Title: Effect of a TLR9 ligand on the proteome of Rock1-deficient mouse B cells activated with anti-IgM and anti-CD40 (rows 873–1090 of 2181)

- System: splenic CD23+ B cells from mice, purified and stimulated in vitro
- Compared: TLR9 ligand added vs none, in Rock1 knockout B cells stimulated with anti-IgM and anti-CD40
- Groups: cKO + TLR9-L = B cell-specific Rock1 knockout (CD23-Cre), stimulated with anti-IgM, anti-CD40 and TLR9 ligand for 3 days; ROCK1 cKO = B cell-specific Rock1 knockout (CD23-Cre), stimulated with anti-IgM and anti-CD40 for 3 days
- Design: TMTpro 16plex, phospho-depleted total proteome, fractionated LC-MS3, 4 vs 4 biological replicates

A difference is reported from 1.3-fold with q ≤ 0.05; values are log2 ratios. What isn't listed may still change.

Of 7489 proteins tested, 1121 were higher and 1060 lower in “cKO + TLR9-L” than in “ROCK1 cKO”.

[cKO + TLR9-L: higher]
Arhgap5 (Rho GTPase activating protein 5) [B9EKC3]: +0.7, 4/4 agree; Hdac6 (Protein deacetylase HDAC6) [Q9Z2V5]: +0.7, 4/4 agree; Scarb1 (Scavenger receptor class B member 1) [Q61009]: +0.7, 4/4 agree; Ftl1 (Ferritin light chain 1) [P29391]: +0.7, 4/4 agree; Rbm28 (RNA-binding protein 28) [Q8CGC6]: +0.7, 4/4 agree; Cars1 (Cysteine--tRNA ligase, cytoplasmic) [Q9ER72]: +0.7, 4/4 agree; Atp2a1 (Sarcoplasmic/endoplasmic reticulum calcium ATPase 1) [Q8R429]: +0.7, 4/4 agree; Selplg (Uncharacterized protein) [Q3U0F1]: +0.7, 4/4 agree; Sccpdh (Saccharopine dehydrogenase-like oxidoreductase) [Q8R127]: +0.7, 4/4 agree; Gsto1 (Glutathione S-transferase omega-1) [O09131]: +0.7, 4/4 agree; Senp6 (Sentrin-specific protease 6) [F6Z9A1]: +0.7, 4/4 agree; Slc2a3 (MFS domain-containing protein) [Q3TPL8]: +0.7, 4/4 agree; Endou (Uridylate-specific endoribonuclease) [Q3V188]: +0.7, 4/4 agree; Igtp (Immunity-related GTPase family M protein 3) [Q9DCE9]: +0.7, 4/4 agree.
Pstk (L-seryl-tRNA(Sec) kinase) [Q8BP74]: +0.7, 4/4 agree; Q7TS98 (Anti-colorectal carcinoma light chain): +0.7, 4/4 agree; Pabpc4 (Polyadenylate-binding protein) [Q99LF8]: +0.7, 4/4 agree; Gk (Glycerol kinase) [Q64516]: +0.7, 4/4 agree; Tmem106b (Transmembrane protein 106B) [Q80X71]: +0.7, 4/4 agree; Slc7a5 (Uncharacterized protein) [Q3UQM7]: +0.7, 4/4 agree; Pgam1 (Phosphoglycerate mutase) [Q3U7Z6]: +0.7, 4/4 agree; Cycs (Cytochrome c, somatic) [P62897]: +0.7, 4/4 agree; Prkx (Uncharacterized protein) [Q3UDT1]: +0.7, 4/4 agree; Pmvk (Phosphomevalonate kinase) [D3YXP6]: +0.7, 4/4 agree; Kdm4a (Lysine-specific demethylase 4A) [Q8BW72]: +0.7, 4/4 agree; Plbd1 (Phospholipase B-like) [A0A0R4J0B2]: +0.7, 4/4 agree; Bcl7a (B-cell CLL/lymphoma 7 protein family member A) [Q9CXE2]: +0.7, 4/4 agree; Gstt3 (Glutathione S-transferase theta-3) [Q99L20]: +0.7, 4/4 agree.
H6pd (GDH/6PGL endoplasmic bifunctional protein) [Q8CFX1]: +0.7, 4/4 agree; Pdxp (Chronophin) [P60487]: +0.7, 4/4 agree; Shmt2 (Serine hydroxymethyltransferase, mitochondrial) [Q9CZN7]: +0.7, 4/4 agree; Zbed5 (Zinc finger, BED type-containing 5) [D3Z5B1]: +0.7, 4/4 agree; Ppip5k1 (Inositol hexakisphosphate and diphosphoinositol-pentakisphosphate kinase 1) [A2ARP1]: +0.7, 4/4 agree; Cytip (Cytohesin-interacting protein) [Q91VY6]: +0.7, 4/4 agree; Ripor1 (Rho family-interacting cell polarization regulator 1) [Q68FE6]: +0.7, 4/4 agree; Tifa (TRAF-interacting protein with FHA domain-containing protein A) [I3PQW8]: +0.7, 4/4 agree; Acsl3 (Fatty acid CoA ligase Acsl3) [Q9CZW4]: +0.7, 4/4 agree; Slc25a17 (Peroxisomal membrane protein PMP34) [O70579]: +0.7, 4/4 agree; Mpp6 (Membrane protein, palmitoylated 6 (MAGUK p55 subfamily member 6)) [B9EHZ5]: +0.7, 4/4 agree; Gnb4 (Guanine nucleotide-binding protein subunit beta-4) [P29387]: +0.7, 4/4 agree; Pcmtd1 (Uncharacterized protein) [Q3TSP0]: +0.7, 4/4 agree; Zmat3 (Zinc finger matrin type 3) [B9EI21]: +0.7, 4/4 agree.
Ahcyl2 (Putative adenosylhomocysteinase 3) [F8WGT1]: +0.7, 4/4 agree; Gaa (Lysosomal alpha-glucosidase) [P70699]: +0.7, 4/4 agree; Gfm1 (Elongation factor G, mitochondrial) [Q8K0D5]: +0.7, 4/4 agree; Dnaaf5 (Dynein axonemal assembly factor 5) [B9EJR8]: +0.7, 4/4 agree; Pdss1 (All trans-polyprenyl-diphosphate synthase PDSS1) [Q33DR2]: +0.7, 4/4 agree; Pgpep1 (Pyroglutamyl-peptidase 1) [Q9ESW8]: +0.7, 4/4 agree; Mtres1 (Mitochondrial transcription rescue factor 1) [Q9CQF4]: +0.7, 4/4 agree; Nek3 (Serine/threonine-protein kinase Nek3) [F8WGD4]: +0.7, 4/4 agree; Cd38 (ADP-ribosyl cyclase/cyclic ADP-ribose hydrolase 1) [P56528]: +0.7, 4/4 agree; A2MY50 (Anti-acid phosphatase variable light chain 11): +0.7, 4/4 agree; Itm2b (Integral membrane protein 2B) [O89051]: +0.7, 4/4 agree; Cd44 (CD44 antigen) [A2APM3]: +0.7, 4/4 agree; Dennd1a (DENN domain-containing protein 1A) [Q8K382]: +0.7, 4/4 agree; Pmm1 (Phosphomannomutase 1) [O35621]: +0.7, 4/4 agree.
Eef2k (Eukaryotic elongation factor 2 kinase) [Q8CEC8]: +0.7, 4/4 agree; Rsl1d1 (Ribosomal L1 domain-containing protein 1) [Q1PG84]: +0.7, 4/4 agree; Gla (Alpha-galactosidase A) [P51569]: +0.7, 4/4 agree; Gm2a (Ganglioside GM2 activator) [Q60648]: +0.7, 4/4 agree; Dph5 (Diphthine methyl ester synthase) [Q9CWQ0]: +0.7, 4/4 agree; Rbl2 (Retinoblastoma-like protein 2) [Q64700]: +0.7, 4/4 agree; Thbs1 (Uncharacterized protein) [Q3TR40]: +0.7, 4/4 agree; Sephs2 (Selenide, water dikinase 2) [P97364]: +0.7, 4/4 agree; Map4k4 (Mitogen-activated protein kinase kinase kinase kinase 4) [A0A0A6YW53]: +0.7, 4/4 agree; Mettl26 (Methyltransferase-like 26) [Q9DCS2]: +0.7, 4/4 agree; Ca2 (Carbonic anhydrase 2) [P00920]: +0.7, 4/4 agree; Dars1 (Aspartate--tRNA ligase, cytoplasmic) [Q922B2]: +0.7, 4/4 agree; Ndufv3 (Complex I-9kD) [Q3U422]: +0.7, 4/4 agree; Gm43738 (Predicted gene 43738) [A0A0G2JEA5]: +0.7, 4/4 agree.
Wipi2 (WD repeat domain phosphoinositide-interacting protein 2) [Q80W47]: +0.7, 4/4 agree; Acad11 (Acyl-CoA dehydrogenase family member 11) [A0A0R4J0I6]: +0.7, 4/4 agree; Cd79b (B-cell antigen receptor complex-associated protein beta chain) [B1ARJ9]: +0.7, 4/4 agree; Aak1 (AP2-associated protein kinase 1) [Q3UHJ0]: +0.7, 4/4 agree; Dynlt1 (Dynein light chain Tctex-type 1) [P51807]: +0.7, 4/4 agree; Rab6a (Ras-related protein Rab-6A) [Q0PD54]: +0.7, 4/4 agree; Fyn (Tyrosine-protein kinase Fyn) [P39688]: +0.7, 4/4 agree; Pten (Phosphatidylinositol-3,4,5-trisphosphate 3-phosphatase) [A0A024QYR9]: +0.7, 4/4 agree; Dhx40 (Probable ATP-dependent RNA helicase DHX40) [Q6PE54]: +0.7, 4/4 agree; Pitrm1 (Presequence protease, mitochondrial) [Q8K411]: +0.7, 4/4 agree; Cbfa2t2 (Protein CBFA2T2) [O70374]: +0.7, 4/4 agree; Insr (Tyrosine-protein kinase receptor) [M4TKR7]: +0.7, 4/4 agree; Cerk (Ceramide kinase) [Q8K4Q7]: +0.7, 4/4 agree; Smad5 (Mothers against decapentaplegic homolog) [Q9CRR7]: +0.7, 4/4 agree.
Lgals1 (Galectin-1) [P16045]: +0.7, 4/4 agree; Cntrob (Centrobin) [Q8CB62]: +0.7, 4/4 agree; H2-DMb1 (MHC class II antigen) [Q31631]: +0.7, 4/4 agree; Pecr (Peroxisomal trans-2-enoyl-CoA reductase) [Q99MZ7]: +0.7, 4/4 agree; Trim44 (Tripartite motif-containing protein 44) [F7B7X2]: +0.7, 4/4 agree; P06330 (Ig heavy chain V region AC38 205.12): +0.7, 4/4 agree; mKIAA0032 (MKIAA0032 protein) [Q80U90]: +0.7, 4/4 agree; Nemf (Ribosome quality control complex subunit NEMF) [Q8CCP0]: +0.7, 4/4 agree; Gramd4 (GRAM domain-containing protein 4) [Q8CB44]: +0.7, 4/4 agree; Mpi (Mannose-6-phosphate isomerase) [Q3V100]: +0.7, 4/4 agree; Eef1e1 (Eukaryotic translation elongation factor 1 epsilon-1) [Q9D1M4]: +0.6, 4/4 agree; Adi1 (Acireductone dioxygenase) [Q99JT9]: +0.6, 4/4 agree; Prxl2a (Peroxiredoxin-like 2A) [Q9CYH2]: +0.6, 4/4 agree; Kdm5c (Lysine-specific demethylase 5C) [P41230]: +0.6, 4/4 agree.
Tspan31 (Tetraspanin-31) [Q9CQ88]: +0.6, 4/4 agree; Abca2 (ATP-binding cassette sub-family A member 2) [A2AJ26]: +0.6, 4/4 agree; Adprm (Manganese-dependent ADP-ribose/CDP-alcohol diphosphatase) [Q99KS6]: +0.6, 4/4 agree; Snap23 (Synaptosomal-associated protein 23) [O09044]: +0.6, 4/4 agree; Tram1 (Translocating chain-associated membrane protein 1) [Q91V04]: +0.6, 4/4 agree; Neu3 (Exo-alpha-sialidase) [Q543I9]: +0.6, 4/4 agree; Rictor (Rapamycin-insensitive companion of mTOR) [Q6QI06]: +0.6, 4/4 agree; Stxbp1 (Syntaxin-binding protein 1) [O08599]: +0.6, 4/4 agree; Plpbp (Pyridoxal phosphate homeostasis protein) [Q3UYN1]: +0.6, 4/4 agree; Uqcc3 (Ubiquinol-cytochrome-c reductase complex assembly factor 3) [Q8K2T4]: +0.6, 4/4 agree; Gzf1 (GDNF-inducible zinc finger protein 1) [Q4VBD9]: +0.6, 4/4 agree.

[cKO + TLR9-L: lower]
Git1 (ARF GTPase-activating protein GIT1) [Q5F258]: -0.7, 4/4 agree; Espl1 (Separin) [P60330]: -0.7, 4/4 agree; Galnt4 (Polypeptide N-acetylgalactosaminyltransferase 4) [O08832]: -0.7, 4/4 agree; Pkp4 (Plakophilin-4) [A2AS47]: -0.6, 4/4 agree; Zmym5 (Zinc finger MYM-type protein 5) [Q3U2E2]: -0.6, 4/4 agree; Grap (GRB2-related adapter protein) [Q9CX99]: -0.6, 4/4 agree; Dcaf12 (DDB1- and CUL4-associated factor 12) [Q8BGZ3]: -0.6, 4/4 agree; Pank1 (Pantothenate kinase 1) [Q8K4K6]: -0.6, 4/4 agree; Rpusd1 (RNA pseudouridylate synthase domain-containing protein 1) [Q8VCZ8]: -0.6, 4/4 agree; Il2ra (Interleukin-2 receptor subunit alpha) [Q8C2H9]: -0.6, 4/4 agree; Ckap2l (Cytoskeleton-associated protein 2-like) [Q7TS74]: -0.6, 4/4 agree; Tada3 (Transcriptional adapter 3) [Q8R0L9]: -0.6, 4/4 agree; Cep76 (Centrosomal protein of 76 kDa) [Q0VEJ0]: -0.6, 4/4 agree; Zfp831 (Zinc finger protein 831) [A2ADM8]: -0.6, 4/4 agree; Gins2 (DNA replication complex GINS protein PSF2) [Q9D600]: -0.6, 4/4 agree; Shq1 (Protein SHQ1 homolog) [Q7TMX5]: -0.6, 4/4 agree; Srek1ip1 (Protein SREK1IP1) [Q4V9W2]: -0.6, 4/4 agree; Msantd2 (Myb/SANT-like DNA-binding domain-containing protein 2) [Q6NZR2]: -0.6, 4/4 agree.
Tmed3 (Transmembrane emp24 domain-containing protein 3) [Q78IS1]: -0.6, 4/4 agree; Rbl1 (Retinoblastoma-like 1 (P107)) [Q6PAR4]: -0.6, 4/4 agree; Akt3 (RAC-gamma serine/threonine-protein kinase) [Q9WUA6]: -0.6, 4/4 agree; Ing4 (Inhibitor of growth protein 4) [Q8C0D7]: -0.6, 4/4 agree; Arhgef2 (Guanine nucleotide exchange factor H1) [H3BKH9]: -0.6, 4/4 agree; Slc38a2 (Sodium-coupled neutral amino acid symporter 2) [Q8CFE6]: -0.6, 4/4 agree; Mxd4 (Max dimerization protein 4) [Q60948]: -0.6, 4/4 agree; Abhd12 (Lysophosphatidylserine lipase ABHD12) [Q99LR1]: -0.6, 4/4 agree; Nol12 (Nucleolar protein 12) [Q8BG17]: -0.6, 4/4 agree; Epc1 (E_Pc_C domain-containing protein) [Q3UG01]: -0.6, 4/4 agree; Xaf1 (Xaf1) [A0A6G7MAJ9]: -0.6, 4/4 agree; Oxct1 (Succinyl-CoA:3-ketoacid coenzyme A transferase 1, mitochondrial) [Q9D0K2]: -0.6, 4/4 agree; Pon2 (Serum paraoxonase/arylesterase 2) [Q62086]: -0.6, 4/4 agree; Srpk3 (SRSF protein kinase 3) [Q9Z0G2]: -0.6, 4/4 agree; Pcyt1a (Choline-phosphate cytidylyltransferase A) [P49586]: -0.6, 4/4 agree; S100a10 (Calpactin I light chain) [Q3UF30]: -0.6, 4/4 agree; Atxn1 (Ataxin-1) [J3QPR1]: -0.6, 4/4 agree; Pyhin1 (Pyrin and HIN domain-containing protein 1) [Q8BV49]: -0.6, 4/4 agree.
Meaf6 (Chromatin modification-related protein MEAF6) [Q2VPQ9]: -0.6, 4/4 agree; Uxs1 (UDP-glucuronic acid decarboxylase 1) [Q91XL3]: -0.6, 4/4 agree; Retreg2 (Reticulophagy regulator 2) [Q6NS82]: -0.6, 4/4 agree; Sfxn5 (Sideroflexin-5) [Q925N0]: -0.6, 4/4 agree; Clec2i (C-type lectin domain family 2 member I) [E0CX52]: -0.6, 4/4 agree; Coa3 (Cytochrome c oxidase assembly factor 3 homolog, mitochondrial) [Q9D2R6]: -0.6, 4/4 agree; Ubxn2a (UBX domain-containing protein 2A) [Q99KJ0]: -0.6, 4/4 agree; Scnm1 (Sodium channel modifier 1) [A0A0R4J262]: -0.6, 4/4 agree; Hmgn1 (Uncharacterized protein) [Q8CEW1]: -0.6, 4/4 agree; Dsn1 (Kinetochore-associated protein DSN1 homolog) [Q9CYC5]: -0.6, 4/4 agree; Brpf3 (Bromodomain and PHD finger-containing protein 3) [A0A3B2WD05]: -0.6, 4/4 agree; Znhit6 (Box C/D snoRNA protein 1) [Q3UFB2]: -0.6, 4/4 agree; Tmem120a (Transmembrane protein 120A) [Q8C1E7]: -0.6, 4/4 agree; Bmi1 (Polycomb complex protein BMI-1) [Q2LC58]: -0.6, 4/4 agree; Pole (DNA polymerase epsilon catalytic subunit A) [Q9WVF7]: -0.6, 4/4 agree; Tnip2 (TNFAIP3-interacting protein 2) [Q99JG7]: -0.6, 4/4 agree; Mrtfb (Mkl2 protein) [A3KMF2]: -0.6, 4/4 agree; Myh14 (Myosin-14) [Q6URW6]: -0.6, 4/4 agree.
Cpt1a (Carnitine O-palmitoyltransferase) [Q3UGT1]: -0.6, 4/4 agree; Reep3 (Receptor expression-enhancing protein 3) [Q99KK1]: -0.6, 4/4 agree; Ift140 (Intraflagellar transport protein 140 homolog) [E9PY46]: -0.6, 4/4 agree; ND4 (NADH-ubiquinone oxidoreductase chain 4) [A0A023J654]: -0.6, 4/4 agree; Ap1ar (AP1AR) [E9PYF7]: -0.6, 4/4 agree; Trmo (tRNA (adenine(37)-N6)-methyltransferase) [Q562D6]: -0.6, 4/4 agree; Dnajc9 (DnaJ homolog subfamily C member 9) [Q91WN1]: -0.6, 4/4 agree; Vcl (Vinculin) [Q64727]: -0.6, 4/4 agree; Trpv2 (Transient receptor potential cation channel subfamily V member 2) [Q9WTR1]: -0.6, 4/4 agree; DSCC1 (Sister chromatid cohesion protein DCC1) [Q14AI0]: -0.6, 4/4 agree; Map3k11 (Mitogen-activated protein kinase kinase kinase 11) [Q80XI6]: -0.6, 4/4 agree; Cir1 (Corepressor interacting with RBPJ 1) [Q9DA19]: -0.6, 4/4 agree; Uap1 (UDP-N-acetylhexosamine pyrophosphorylase) [Q91YN5]: -0.6, 4/4 agree; Tmem201 (Transmembrane protein 201) [A2A8U2]: -0.6, 4/4 agree; Homer1 (Homer protein homolog 1) [Q9Z2Y3]: -0.6, 4/4 agree; E2f1 (MKIAA4009 protein) [Q571G3]: -0.6, 4/4 agree; Gins1 (GINS complex subunit 1) [Q8K1A2]: -0.6, 4/4 agree; Ptp4a1 (Protein tyrosine phosphatase type IVA 1) [Q63739]: -0.6, 4/4 agree.
Mef2a (Myocyte-specific enhancer factor 2A) [Q60929]: -0.6, 4/4 agree; Mis12 (Protein MIS12 homolog) [Q9CY25]: -0.6, 4/4 agree; Cchcr1 (Alpha-helical coiled-coil rod protein) [Q3TWA2]: -0.6, 4/4 agree; Timm22 (Mitochondrial import inner membrane translocase subunit Tim22) [E9PXB9]: -0.6, 4/4 agree; Rufy1 (RUN and FYVE domain-containing protein 1) [Q8BIJ7]: -0.6, 4/4 agree; Ptprcap (Protein tyrosine phosphatase receptor type C-associated protein) [Q64697]: -0.6, 4/4 agree; Ncf4 (Neutrophil cytosol factor 4) [P97369]: -0.6, 4/4 agree; Atf2 (Cyclic AMP-dependent transcription factor ATF-2) [P16951]: -0.6, 4/4 agree; Cdca7 (Cell division cycle-associated protein 7) [Q9D0M2]: -0.6, 4/4 agree; Lemd3 (Inner nuclear membrane protein Man1) [E9QP59]: -0.6, 4/4 agree; Isoc2b (Isochorismatase domain-containing protein 2B) [Q9DCC7]: -0.6, 4/4 agree; Tnrc6c (Trinucleotide repeat-containing gene 6C protein) [Q3UHC0]: -0.6, 4/4 agree; Ccdc12 (Coiled-coil domain-containing protein 12) [Q8R344]: -0.6, 4/4 agree; Slc25a20 (Solute carrier family 25 (Mitochondrial carnitine/acylcarnitine translocase), member 20) [Q7TPW6]: -0.6, 4/4 agree; Ctss (Uncharacterized protein) [Q8BSZ5]: -0.6, 4/4 agree; Slc35a4 (Probable UDP-sugar transporter protein SLC35A4) [A0A087WQH8]: -0.6, 4/4 agree; Apbb1ip (Amyloid beta (A4) protein-binding, family B, member 1 interacting protein) [B1AYC9]: -0.6, 4/4 agree; Ppm1k (Protein phosphatase Mn(2+)-dependent 1K) [Q8BXN7]: -0.6, 4/4 agree.
Abcb1a (Uncharacterized protein) [Q3UMH0]: -0.6, 4/4 agree; Armc10 (Armadillo repeat-containing protein 10) [Q9D0L7]: -0.6, 4/4 agree; Bard1 (BRCA1-associated RING domain protein 1) [O70445]: -0.6, 4/4 agree; Cggbp1 (CGG triplet repeat-binding protein 1) [Q8BHG9]: -0.6, 4/4 agree; Ttl (Tubulin--tyrosine ligase) [P38585]: -0.6, 4/4 agree; Nsl1 (Kinetochore-associated protein NSL1 homolog) [E9QME3]: -0.6, 4/4 agree; Chek1 (Serine/threonine-protein kinase Chk1) [O35280]: -0.6, 4/4 agree; Sp110 (Sp110 nuclear body protein) [Q8BVK9]: -0.6, 4/4 agree; Bcap29 (B-cell receptor-associated protein 29) [Q61334]: -0.6, 4/4 agree; Trim12a (Tripartite motif-containing protein 12A) [A0A0R4J1B5]: -0.6, 4/4 agree; Blnk (B-cell linker protein) [Q9QUN3]: -0.6, 4/4 agree; Mitd1 (MIT domain-containing protein 1) [Q8VDV8]: -0.6, 4/4 agree; Dhcr24 (Delta(24)-sterol reductase) [Q8VCH6]: -0.6, 4/4 agree; Phax (Phosphorylated adapter RNA export protein) [G5E8V8]: -0.6, 4/4 agree; Rgs14 (Regulator of G-protein signaling 14) [P97492]: -0.6, 4/4 agree; Glcci1 (Glucocorticoid-induced transcript 1 protein) [Q8K3I9]: -0.6, 4/4 agree; 5031439G07Rik (RIKEN cDNA 5031439G07 gene) [B1APX2]: -0.6, 4/4 agree; Fbxl15 (F-box/LRR-repeat protein 15) [Q91W61]: -0.6, 4/4 agree.
Tm9sf1 (Transmembrane 9 superfamily member) [D3YWH4]: -0.6, 4/4 agree.